UV-C-irradiated versus untreated Xenopus laevis sperm chromatin in egg extract: chromatin-bound proteins

Sperm chromatin was irradiated with 2000 J/m2 of UV-C or left untreated, then incubated for 45 minutes in mock-depleted, non-licensing Xenopus laevis egg extract. UV-C light mainly creates cyclobutane pyrimidine dimers and 6-4 photoproducts. Proteins bound to the recovered chromatin were compared between the two conditions.

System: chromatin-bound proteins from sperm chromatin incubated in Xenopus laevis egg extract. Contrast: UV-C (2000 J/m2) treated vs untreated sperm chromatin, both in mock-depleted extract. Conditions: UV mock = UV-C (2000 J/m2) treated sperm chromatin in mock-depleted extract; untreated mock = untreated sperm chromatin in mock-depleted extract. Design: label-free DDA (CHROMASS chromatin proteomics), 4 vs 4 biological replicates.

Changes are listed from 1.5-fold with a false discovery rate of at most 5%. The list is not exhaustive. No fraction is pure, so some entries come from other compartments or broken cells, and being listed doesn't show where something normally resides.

Of 1193 proteins compared, 197 were higher and 43 lower in “UV mock” than in “untreated mock”.

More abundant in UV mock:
- pms2.L mismatch repair endonuclease PMS2 [A0A8J0TX93]; 500x
- msh2.L DNA mismatch repair protein [A0A1L8G6D6]; 220x
- mlh1 DNA mismatch repair protein MutL-homolog 1 [A0AUU1]; 210x
- msh6 DNA mismatch repair protein [Q5FWN5]; 180x
- LOC108710927 SWI/SNF-related matrix-associated actin-dependent regulator of chromatin subfamily A containing DEAD/H box 1 isoform X2 [A0A8J0UQB9]; 95x
- etaa1 ETAA1, ATR kinase activator L homeolog [Q6DFK4]; 63x
- rfwd3.L E3 ubiquitin-protein ligase rfwd3.L [A0A1L8GLK3]; 55x
- prim1 DNA primase [Q800A4]; 55x
- prim2.S DNA primase large subunit [A0A1L8G3G3]; 49x
- pola1 DNA polymerase alpha catalytic subunit [Q9DE46]; 48x
- BRCA2 Breast cancer type 2 susceptibility protein [A0A1Z1VQU7]; 35x
- polk DNA polymerase kappa [Q6DFE4]; 31x
- brip1.L Fanconi anemia group J protein homolog [A0A8J1M587]; 28x
- slf2.L SMC5-SMC6 complex localization factor protein 2-like [A0A1L8FJB7]; 28x
- exo1 Exonuclease 1 [Q9W6K2]; 28x
- pola2.L DNA polymerase alpha subunit B [A0A8J0UTF5]; 27x
- rad9a Cell cycle checkpoint control protein [Q7ZZU5]; 25x
- rad1 Checkpoint protein [Q8AY27]; 23x
- rpa1.S Replication protein A subunit [A0A8J1MD24]; 22x
- pms1 Pms1 protein [Q7ZXV9]; 20x
- smarcal1 SWI/SNF-related matrix-associated actin-dependent regulator of chromatin subfamily A-like protein 1 [Q498E7]; 17x
- rpa3 LOC495401 protein [Q5U510]; 15x
- rad23b UV excision repair protein RAD23 [Q7ZT10]; 15x
- rpa1 Replication protein A 70 kDa DNA-binding subunit [Q01588]; 15x
- Hus1 Checkpoint protein [Q8JHD8]; 14x
- rpa2-b Replication protein A 32 kDa subunit-B [A1L2H9]; 14x
- rpa2-a Replication protein A 32 kDa subunit-A [Q6IP18]; 13x
- wrn Bifunctional 3'-5' exonuclease/ATP-dependent helicase WRN [O93530]; 12x
- Xl64phr 6-4 photolyase [Q9I910]; 12x
- slf1.L SMC5-SMC6 complex localization factor protein 1 isoform X1 [A0A1L8I1R9]; 10x
- dclre1a LOC733261 protein [A6H8J3]; 9.8x
- rad18.L RING-type E3 ubiquitin transferase [A0A8J1MZQ5]; 9.5x
- hdgfl2 Hepatoma-derived growth factor-related protein 2 [Q32N87]; 8.5x
- polq.L DNA-directed DNA polymerase [A0A8J0U515]; 7.8x
- rev3l DNA polymerase zeta catalytic subunit [D0VEW8]; 6.7x
- lig1.L DNA ligase [A0A8J0T5Y8]; 6.7x
- pcna Proliferating cell nuclear antigen [P18248]; 5.9x
- fen1-b Flap endonuclease 1-B [P70054]; 5.4x
- tp53bp1.L TP53-binding protein 1 isoform X2 [A0A1L8H0P7]; 5.3x
- LOC100037028 Elongation factor 1-alpha [A1L3K0]; 5.1x
- mad2l2 Mitotic spindle assembly checkpoint protein MAD2B [Q8QFR4]; 5.1x
- phf21a.S PHD finger protein 21A isoform X5 [A0A8J0V645]; 4.8x
- pold2 DNA polymerase delta subunit 2 [O93610]; 4.8x
- RAD26 ATR interacting protein L homeolog isoform X2 [A0A8J0UZB0]; 4.7x
- fbxo11 F-box only protein 11 isoform X1 [A0A1L8G1D2]; 4.7x
- smarcad1.S SWI/SNF-related matrix-associated actin-dependent regulator of chromatin subfamily A containing DEAD/H box 1 isoform X1 [A0A1L8HMC3]; 4.5x
- cetn1 Cetn2-prov protein [Q7SYA4]; 4.4x
- hmgb3.L Hmgb3-prov protein [Q7ZY24]; 4.3x
- hdgfl2.S hepatoma-derived growth factor-related protein 2-like [A0A1L8HMX2]; 4.3x
- atrip Atrip protein [B7ZS92]; 4.2x
- pold3 DNA polymerase delta subunit 3 [Q76LD3]; 4.2x
- wdhd1 WD repeat and HMG-box DNA-binding protein 1 [Q2TAV8]; 4x
- paxip1 PAX-interacting protein 1 [Q6DDH5]; 3.9x
- atr Serine/threonine-protein kinase atr [Q9DE14]; 3.9x
- wdr76 WD repeat-containing protein 76 [Q4KLQ5]; 3.8x
- fen1-a Flap endonuclease 1-A [P70040]; 3.8x
- tdp1 Tdp1-prov protein [Q6DFE8]; 3.8x
- FAN1 Fanconi-associated nuclease [A0A068ENH4]; 3.7x
- rad51c.L DNA repair protein RAD51 homolog 3 isoform X1 [A0A1L8HG81]; 3.7x
- phr Deoxyribodipyrimidine photo-lyase [Q3C2L7]; 3.7x
- LOC108707583 remodeling and spacing factor 1-like [A0A8J1MAB6]; 3.6x
- rad51d MGC82048 protein [Q6DJL8]; 3.4x
- lig3 DNA ligase [Q8UVU2]; 3.4x
- LOC100037091 tetratricopeptide repeat protein 14 isoform X1 [A0A1L8GAG9]; 3.4x
- hirip3.L HIRA-interacting protein 3 [A0A8J0U3W9]; 3.4x
- recql ATP-dependent DNA helicase [Q32NN1]; 3.3x
- hirip3.S HIRA-interacting protein 3 [A0A8J0U4X1]; 3.3x
- pold1.L DNA polymerase [A0A1L8FNR6]; 3.3x
- BARD1 BARD1 protein [B7ZR58]; 3.2x
- cul4b MGC115611 protein [Q498E8]; 3.2x
- rfc4 RFC2 protein [Q76LD2]; 3.1x
- supt16h FACT complex subunit SPT16 [Q9W603]; 3x
- rfc2 MGC81391 protein [Q6NRU3]; 2.9x
- supt16h.L FACT complex subunit [A0A1L8HZH1]; 2.9x
- LOC108698239 protein SCAI [A0A8J0TA18]; 2.9x
- ddb1 DNA damage-binding protein 1 [Q6P6Z0]; 2.9x
- rfc5 Rfc5-prov protein [Q7ZTM5]; 2.9x
- pnkp LOC100137702 protein [A9UMQ0]; 2.8x
- rfc3 MGC115007 protein [Q4QQP4]; 2.8x
- ssrp1 FACT complex subunit SSRP1 [Q9W602]; 2.8x
- rbx1.S RING-box protein 1 [A0A1L8GGS6]; 2.8x
- MGC83104 Uncharacterized protein LOC414454 isoform X3 [A0A1L8ETE2]; 2.8x
- rad51-a DNA repair protein RAD51 homolog A [Q91918]; 2.7x
- cul4a.L cullin-4A [A0A1L8HH08]; 2.7x
- MGC80325 MGC80325 protein [Q6GQ59]; 2.7x
- rnaseh2a Ribonuclease [Q4FZN2]; 2.6x
- xrcc5.L X-ray repair cross-complementing protein 5 [Q6DDS9]; 2.6x
- snip1 MGC81042 protein [Q6DE04]; 2.6x
- rnaseh2c.L ribonuclease H2 subunit C [A0A1L8GJX5]; 2.6x
- polb DNA polymerase beta [O57383]; 2.6x
- pagr1 Uncharacterized protein LOC779241 isoform X1 [A0A8J0TVC9]; 2.5x
- gtf2h1.L general transcription factor IIH subunit 1 L homeolog isoform X1 [A0A8J1MTJ7]; 2.5x
- cul4b.L cullin-4B isoform X1 [A0A8J1LHU9]; 2.5x
- MGC52578 MGC52578 protein [Q7ZXK5]; 2.5x
- smc6 Structural maintenance of chromosomes protein 6 [Q6P9I7]; 2.5x
- gtf2h2 General transcription factor IIH subunit [Q6GR42]; 2.5x
- blm RecQ-like DNA helicase BLM [Q9DEY9]; 2.5x
- xrcc1 X-ray repair complementing defective repair in Chinese hamster cells 1 L homeolog [Q7ZXE5]; 2.5x
- pclaf.L PCNA-associated factor [A0A1L8H048]; 2.5x
- xrcc1.S DNA repair protein XRCC1 [A0A8J1LDT3]; 2.4x
- parp2 poly(ADP-ribose) polymerase 2 S homeolog isoform X1 [A0A1L8HPV8]; 2.4x
- ercc1 excision repair cross-complementing 1 isoform X1 [A0A1L8FKK3]; 2.4x
- rfc1.L Replication factor C subunit 1 [A0A1L8HTJ6]; 2.4x
- pnkp.S polynucleotide kinase 3-phosphatase isoform X1 [A0A1L8FHD3]; 2.4x
- brwd3.L bromodomain and WD repeat-containing protein 3 isoform X2 [A0A1L8F7R5]; 2.4x
- 53BP1 53BP1 protein [Q4U2I1]; 2.3x
- rtel1.L Regulator of telomere elongation helicase 1 [A0A8J0TVL1]; 2.3x
- BRCA1 RING-type E3 ubiquitin transferase BRCA1 [B7ZRE7]; 2.3x
- gtf2h5.L General transcription and DNA repair factor IIH subunit TFB5 [A0A1L8G7X3]; 2.3x
- rnaseh2b Ribonuclease H2 subunit B [Q5HZP1]; 2.3x
- gtf2h4 General transcription factor IIH subunit 4 [Q6INF9]; 2.3x
- ercc2.L General transcription and DNA repair factor IIH helicase subunit XPD [A0A1L8F8A3]; 2.3x
- LOC108700535 DNA helicase [A0A8J1LM63]; 2.2x
- syne1.L nesprin-1 isoform X3 [A0A8J0V7E0]; 2.2x
- aptx.L Aprataxin [A0A1L8HW59]; 2.2x
- LOC398275 DNA ligase [Q6IRA7]; 2.2x
- tp53bp1 p53-binding protein 1 [Q98U15]; 2.2x
- LOC100036984 General transcription and DNA repair factor IIH helicase subunit XPB [A0A1L8EVD2]; 2.2x
- LOC446966 NEDD8 [A3KNF0]; 2.1x
- sap18 Histone deacetylase complex subunit SAP18 [A0A1L8HJ62]; 2.1x
- jrk.L HTH CENPB-type domain-containing protein [A0A8J1KZS6]; 2.1x
- ercc4 Ercc4-prov protein [Q6DFB2]; 2.1x
- nsmce2 E3 SUMO-protein ligase NSE2 [Q7ZXH2]; 2.1x
- gtf2h1 Gtf2h1-prov protein [Q7ZX12]; 2x
- fanca FA complementation group A L homeolog [Q4VT51]; 2x
- fancc FA complementation group C L homeolog isoform X1 [A0A1L8HYI1]; 2x
- fanci.L FA complementation group I L homeolog isoform X1 [A0A1L8H0X8]; 2x
- fancl.L FA complementation group L L homeolog isoform X1 [A0A8J1KLR6]; 2x
- LOC108707919 Fanconi anemia group B protein [A0A1L8HCW5]; 2x
- LOC108715578 DNA repair and recombination protein RAD54-like [A0A8J0V651]; 2x
- rnaseh1 Ribonuclease H1 [Q6NU65]; 2x
- faap24.L Uncharacterized protein LOC496036 isoform X1 [A0A1L8GLD2]; 2x
- znf451 E3 SUMO-protein ligase ZNF451 isoform X2 [A0A8J1KQT2]; 2x
- LOC108715324 general transcription factor IIH subunit 1 isoform X2 [A0A8J1KI05]; 2x
- hmgb2 MGC52825 protein [Q32NS7]; 1.9x
- slx1a Structure-specific endonuclease subunit slx1 [Q0IH86]; 1.9x
- fam76b Protein FAM76B [Q6DEE7]; 1.9x
- fancm FA complementation group M L homeolog [D5MDW0]; 1.9x
- eme2.L probable crossover junction endonuclease EME2 [A0A1L8EY99]; 1.9x
- ubb Polyubiquitin [P62972]; 1.9x
- cul1 MGC115014 protein [Q566I2]; 1.9x
- recql5.L DNA helicase [A0A1L8EUG1]; 1.9x
- topbp1-A/topbp1-B DNA topoisomerase 2-binding protein 1-A [Q800K6]; 1.9x
- fancd2.L FA complementation group D2 L homeolog isoform X1 [A0A1L8GP71]; 1.9x
- rps3-a/rps3-b Small ribosomal subunit protein uS3A [P02350]; 1.9x
- LOC108708145 Fanconi anemia group E protein isoform X2 [A0A8J1M8I6]; 1.9x
- nsmce4a Non-structural maintenance of chromosomes element 4 [B1WBD6]; 1.9x
- gtf2h3.L General transcription factor IIH subunit 3 [A0A8J0V6R7]; 1.9x
- fancg.S FA complementation group G S homeolog isoform X1 [A0A1L8HS68]; 1.8x
- mnd1 Meiotic nuclear division protein 1 homolog [Q5XGY9]; 1.8x
- sfmbt1.S scm-like with four MBT domains protein 1 [A0A1L8GH75]; 1.8x
- LOC446940 LOC446940 protein [Q2TAH4]; 1.8x
- fancf FA complementation group F L homeolog isoform X1 [A0A1L8F8Q2]; 1.8x
- fancg FA complementation group G S homeolog [A6Y874]; 1.8x
- hsbp1 heat shock factor binding protein 1 L homeolog isoform X1 [A0A8J0USB3]; 1.8x
- XB5835757.S Uncharacterized protein XB5835757.S isoform X1 [A0A1L8ER08]; 1.8x
- xrcc6 LOC398357 protein [Q6AZR6]; 1.8x
- LOC108700977 Centromere protein X [A0A8J0TUG6]; 1.7x
- nsmce1 Non-structural maintenance of chromosomes element 1 homolog [Q6PAF4]; 1.7x
- cenps Centromere protein S [Q6NRI8]; 1.7x
- atrx.L DNA helicase [A0A1L8F729]; 1.7x
- MUS81 crossover junction endonuclease MUS81 isoform X1 [A0A1L8GJY4]; 1.7x
- csnk2b Casein kinase II subunit beta [P28021]; 1.7x
- cdk7 Cyclin-dependent kinase 7 [P20911]; 1.7x
- LOC108697634 Uncharacterized protein LOC108697634 isoform X4 [A0A1L8FG45]; 1.6x
- ccnh-A Cyclin-H [Q3KQ83]; 1.6x
- fancl FA complementation group L L homeolog [Q4VT49]; 1.6x
- Nek2 NIMA-related kinase 2 S homeolog isoform X1 [Q9W623]; 1.6x
- cul2 cullin-2 isoform X2 [A0A8J0VMK9]; 1.6x
- atad2.S ATPase family AAA domain-containing protein 2 [A0A8J1L5R7]; 1.6x
- atad2b ATPase family, AAA domain containing 2B L homeolog isoform X3 [A0A8J0V7P6]; 1.6x
- LOC108718079 non-structural maintenance of chromosomes element 3 homolog [A0A1L8G3Z0]; 1.6x
- phf14.L PHD finger protein 14 isoform X3 [A0A8J1KX19]; 1.5x
- mnat1 CDK-activating kinase assembly factor MAT1 [P51951]; 1.5x
- daxx Death domain-associated protein 6 [Q2KHQ3]; 1.5x
- znf250.S zinc finger protein 658 isoform X5 [A0A8J0VJ49]; 1.5x
- hmg20a High mobility group protein 20A [Q6AZF8]; 1.5x
- blm.L DNA helicase [A0A1L8H1D5]; 1.5x

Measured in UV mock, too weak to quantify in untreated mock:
- mcm9 DNA helicase MCM9 [Q6NRM6]; 4/4 replicates
- mcm8.L DNA helicase MCM8 isoform X1 [A0A8J1KLP5]; 4/4 replicates
- xpa DNA repair protein complementing XP-A cells homolog [P27088]; 4/4 replicates
- ercc5 DNA repair protein complementing XP-G cells homolog isoform X1 [A0A1L8HH45]; 4/4 replicates
- rfwd3.S E3 ubiquitin-protein ligase rfwd3.S [A0A974CYQ5]; 4/4 replicates
- polh DNA-directed DNA polymerase eta [Q6DCL9]; 4/4 replicates
- smarcal1.L SWI/SNF-related matrix-associated actin-dependent regulator of chromatin subfamily A-like protein 1 [A0A1L8EVE4]; 4/4 replicates
- hrob.L homologous recombination OB-fold protein isoform X2 [A0A8J1LUN0]; 4/4 replicates
- dtl-b Denticleless protein homolog B [Q6GPU3]; 4/4 replicates
- trip11.L thyroid receptor-interacting protein 11 [A0A1L8F9L0]; 4/4 replicates
- LOC733293 partner and localizer of BRCA2 [A0A1L8EY82]; 4/4 replicates
- MGC115064 UV excision repair protein RAD23 [Q505M5]; 4/4 replicates
- rev1.L DNA repair protein REV1 [A0A1L8HGZ7]; 4/4 replicates
- wrn.L DNA helicase [A0A1L8HWA9]; 4/4 replicates
- prkdc DNA-dependent protein kinase catalytic subunit [Q9DEI1]; 4/4 replicates
- ywhag-a/ywhag-b 14-3-3 protein gamma-A [Q6PCG0]; 4/4 replicates
- rnf168 E3 ubiquitin-protein ligase rnf168 [Q6INS5]; 4/4 replicates
- brcc3 Lys-63-specific deubiquitinase BRCC36 [Q66GV6]; 4/4 replicates
- lig1 DNA ligase 1 [P51892]; 4/4 replicates

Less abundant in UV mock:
- LOC100158305 Kinesin-like protein [A0A8J0VL82]; 6.2x
- tlk1.L serine/threonine-protein kinase tousled-like 1 [A0A1L8EW60]; 3.8x
- ube2d2 Ubiquitin-conjugating enzyme E2 D2 [P62840]; 2.5x
- cdk2 Cyclin-dependent kinase 2 [P23437]; 2.4x
- epc2.L Enhancer of polycomb homolog [A0A1L8EVU9]; 2.1x
- ing3.S Inhibitor of growth protein [A0A1L8GU41]; 2x
- vps72 Vacuolar protein sorting-associated protein 72 homolog [Q6GNJ8]; 1.9x
- ran GTP-binding nuclear protein Ran [P52301]; 1.9x
- atm Non-specific serine/threonine protein kinase [A0A8J1M717]; 1.9x
- mrgbp.L MRG/MORF4L-binding protein [A0A1L8ET07]; 1.9x
- polr2b DNA-directed RNA polymerase subunit beta [A0A8J0TUS0]; 1.8x
- ppp3cb Serine/threonine-protein phosphatase [A0A8J1L711]; 1.8x
- h2a.zl1 Histone H2A.Z-like [P70094]; 1.8x
- LOC495429 protein polybromo-1 [A0A8J1MZY7]; 1.8x
- med26 Mediator of RNA polymerase II transcription subunit 26 [Q90YY5]; 1.8x
- znf687.S zinc finger protein 687 [A0A1L8F591]; 1.7x
- cenpe.L centromere-associated protein E isoform X4 [A0A8J1MZ74]; 1.7x
- ell2.L RNA polymerase II elongation factor ELL2 [A0A1L8I1T9]; 1.7x
- ccdc71l.L coiled-coil domain-containing protein 71L [A0A1L8GZ66]; 1.7x
- nup107 Nuclear pore complex protein [A2RV69]; 1.7x
- nup98l.S Nuclear pore complex protein Nup98-Nup96 [A0A8J1MFV7]; 1.7x
- znf687.L zinc finger protein 687 [A0A8J0TLS5]; 1.7x
- ing3 Inhibitor of growth protein 3 [Q7ZX31]; 1.6x
- apex1 DNA-(apurinic or apyrimidinic site) endonuclease [Q6IP62]; 1.6x
- brd9 bromodomain-containing protein 9 isoform X10 [A0A8J1KVQ5]; 1.6x
- zmynd8 protein kinase C-binding protein 1 isoform X11 [A0A8J1LW93]; 1.6x
- smchd1.L structural maintenance of chromosomes flexible hinge domain-containing protein 1 [A0A1L8FYP6]; 1.6x
- seh1l-b Nucleoporin SEH1-B [Q6GNF1]; 1.6x
- ncl Nucleolin [P20397]; 1.6x
- chc1-b-prov Chc1-b-prov protein [Q6IP87]; 1.6x
- zmym4.S zinc finger MYM-type protein 4 isoform X3 [A0A8J0UND3]; 1.6x
- trim33 E3 ubiquitin-protein ligase TRIM33 [Q56R14]; 1.6x
- rcc1 Regulator of chromosome condensation [P25183]; 1.6x
- trrap.L transformation/transcription domain-associated protein [A0A8J1LST5]; 1.6x
- LOC108714639 Protein SEC13 homolog [Q6GNX0]; 1.5x
- ruvbl2 RuvB-like helicase [Q0IH85]; 1.5x
- PSIP1 PC4 and SFRS1 interacting protein 1 L homeolog isoform X2 [A0A8J0UKR5]; 1.5x
- nelfcd.L negative elongation factor D [A0A1L8ET09]; 1.5x
- brd8.L bromodomain-containing protein 8 isoform X5 [A0A8J0UI32]; 1.5x
- morf4l1 MGC81811 protein [Q66J61]; 1.5x
- ccnt2 MGC81210 protein [Q642S5]; 1.5x
- zmym4 zinc finger MYM-type containing 4 L homeolog [A0A1L8HFB3]; 1.5x
- tcof1.S Treacher Collins-Franceschetti syndrome 1 S homeolog isoform X9 [A0A1L8GR90]; 1.5x

UV damage recruits the nucleotide excision repair factors XPA, XPG and RAD23B, and the mismatch repair complexes MutSα and MutLα. Also recruited are RPA, DNA polymerase alpha–primase, the 9-1-1 checkpoint clamp and the translesion polymerases kappa, eta and REV1. A 6-4 photolyase, which directly reverses one class of UV photoproduct, is also enriched on damaged chromatin.